# Gallus gallus HSPA8 (Heat shock cognate 71 kDa protein) [O73885]

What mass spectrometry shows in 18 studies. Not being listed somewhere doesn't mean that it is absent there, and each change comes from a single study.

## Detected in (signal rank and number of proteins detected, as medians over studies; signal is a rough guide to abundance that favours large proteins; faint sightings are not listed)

- DT40 cells  #6 of 5100 (2 studies, 5 to 6)
- bursa of Fabricius (Gallus gallus with Reticuloendotheliosis virus)  #9 of 5600 (1 study)
- DF-1 cells (Gallus gallus with Infectious bursal disease virus)  #8 of 2900 (1 study)
- DF-1 cells  #11 of 2800 (1 study)
- brain  #20 of 6300 (1 study)
- midbrain  #25 of 5800 (1 study)
- skeletal muscle  #14 of 1000 (1 study)
- chondrogenic micromass culture  #40 of 5900 (1 study)
- liver  #50 of 3300 (2 studies, 30 to 69)
- embryonic fibroblasts  #47 of 2300 (1 study)
- upper beak epithelium  #95 of 1500 (1 study)
- breast muscle  #80 of 840 (2 studies, 63 to 98)
- egg tooth  #140 of 1400 (1 study)
- blood plasma  #210 of 660 (1 study)

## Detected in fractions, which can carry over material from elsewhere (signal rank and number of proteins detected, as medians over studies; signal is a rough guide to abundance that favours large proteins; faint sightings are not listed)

- DT40 cells, chromatin  #29 of 4200 (1 study)
- pectoralis major muscle, sarcoplasmic reticulum  #36 of 1700 (1 study)
- cultured cells, chromosome scaffold  #70 of 300 (1 study)
- egg yolk, extracellular vesicles  #91 of 490 (1 study)

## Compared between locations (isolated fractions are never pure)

- migrasomes (collagen) vs cell body — Gallus gallus embryo cells — 1.6-fold lower (n=3)
- migrasomes (trypsin) vs cell body — Gallus gallus embryo cells — 1.7-fold lower (n=2)